Hsc70-ps1 – Heat shock cognate protein 70, pseudogene 1, Rattus norvegicus

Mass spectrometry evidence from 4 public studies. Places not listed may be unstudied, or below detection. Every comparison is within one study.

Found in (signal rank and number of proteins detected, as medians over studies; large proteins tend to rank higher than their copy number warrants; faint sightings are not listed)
* INS-1E cells; #28 of 10000 (1 study)
* lung; #45 of 5100 (1 study)
* skeletal muscle; #67 of 3400 (1 study)
* bone marrow mesenchymal stromal cells; #110 of 7300 (1 study)

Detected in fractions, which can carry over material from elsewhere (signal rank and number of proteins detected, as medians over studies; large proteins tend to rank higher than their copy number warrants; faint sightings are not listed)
* INS-1E cells, cytoplasm; #27 of 6800 (1 study)
* INS-1E cells, nucleus; #47 of 9300 (1 study)
* INS-1E cells, membranes; #63 of 9300 (1 study)
* liver, microsomes; #140 of 5400 (1 study)

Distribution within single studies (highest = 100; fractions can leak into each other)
* fractions of INS-1E cells: cytoplasm 100, nucleus 44, whole 42, membranes 21

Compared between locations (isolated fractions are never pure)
* Rattus norvegicus INS-1E cells | cytoplasm vs total lysate | 1.7-fold higher (n=3)
* Rattus norvegicus INS-1E cells | membrane fraction vs total lysate | 2.5-fold lower (n=3)
* Rattus norvegicus | lung vs kidney | 1.5-fold lower (n=4)
* Rattus norvegicus | testis vs kidney | 1.7-fold lower (n=4)